Sus scrofa PCIF1 (Phosphorylated CTD interacting factor 1)

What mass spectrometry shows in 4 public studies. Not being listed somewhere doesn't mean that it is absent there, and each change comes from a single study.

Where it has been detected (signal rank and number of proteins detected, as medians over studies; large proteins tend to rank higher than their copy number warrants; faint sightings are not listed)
- granulosa cells; #1800 of 3100 (1 study)
- lung; #3800 of 6100 (1 study)
- pancreatic ductal organoids; #5100 of 8300 (1 study)

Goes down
- 6 months vs 0 months old, small-body Lijiang pigs [longissimus dorsi muscle of small-body Lijiang pigs]: 2.9× (n=3)